2-Oxobutanoic acid

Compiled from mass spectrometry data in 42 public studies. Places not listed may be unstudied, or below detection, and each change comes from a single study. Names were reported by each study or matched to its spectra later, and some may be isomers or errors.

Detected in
• blood serum (Homo sapiens) | 6 studies
• blood plasma (Homo sapiens) | 4 studies
• liver (Mus musculus) | 3 studies
• kidney (Mus musculus) | 2 studies
• blood serum (Mus musculus) | 2 studies
• cultured cells (Auxenochlorella protothecoides) | 1 study
• blood plasma (Bos taurus) | 1 study
• uterine fluid (Bos taurus) | 1 study
• duodenum (Canis lupus familiaris) | 1 study
• ileum (Canis lupus familiaris) | 1 study
• colon (Canis lupus familiaris) | 1 study
• rectum (Canis lupus familiaris) | 1 study
• cultured cells (Escherichia coli) | 1 study
• colonized wood (Exidia glandulosa with Fagus sylvatica) | 1 study
• urine (Homo sapiens) | 1 study
• K562 cells (Homo sapiens) | 1 study
• cerebrospinal fluid (Homo sapiens) | 1 study
• saliva (Homo sapiens) | 1 study
• MIA PaCa-2 cells (Homo sapiens) | 1 study
• A-498 cells (Homo sapiens) | 1 study
• UMRC-2 cells (Homo sapiens) | 1 study
• UMRC-6 cells (Homo sapiens) | 1 study
• quadriceps muscle (Mus musculus) | 1 study
• bone marrow-derived macrophages (Mus musculus) | 1 study
• brain (Mus musculus) | 1 study
• stress erythroid progenitors (Mus musculus) | 1 study
• hematopoietic stem and progenitor cells (Mus musculus) | 1 study
• cerebral cortex (Mus musculus) | 1 study
• tumor-associated myeloid cells (Mus musculus) | 1 study
• blood plasma (Mus musculus) | 1 study
• cerebral cortex (Rattus norvegicus) | 1 study
• cultured cells (Trypanosoma brucei brucei) | 1 study
• cecal microbiota (microbial community) | 1 study

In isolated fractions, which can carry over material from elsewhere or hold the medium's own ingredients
• leaf, apoplastic fluid (Arabidopsis thaliana) | 1 study
• cultured cells, culture medium (Escherichia coli) | 1 study
• cardiac fibroblasts, culture medium (Homo sapiens) | 1 study
• culture medium (Mus musculus) | 1 study
• reactor water, culture medium (microbial community) | 1 study

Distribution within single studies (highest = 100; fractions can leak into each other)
• Canis lupus familiaris: ileum 100, duodenum 91, rectum 7, colon 6

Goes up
• serum of male student race-walking athletes; immediately after race walk vs before race walk: 1.7× (n=19)
• culture medium conditioned by activated mouse OT-I CD8+ T cells vs cell culture medium without cells, incubated for 48 h; medium after 48 h of activated T cell culture vs blank medium at 48 h: 1.8× (n=3)
• human MiaPaCa-2 pancreatic cancer cells; adaptation to 25 uM cystine for 4 weeks vs control: 1.7× (n=3)

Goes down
• cultured bloodstream-form Trypanosoma brucei brucei strain 427 cells; MIPS15 (1 µM, 5 h) vs DMSO: 3.4× (n=4)

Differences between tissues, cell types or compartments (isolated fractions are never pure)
• intestinal contents of healthy adult dogs; colon vs ileum: 5.2× lower (n=6)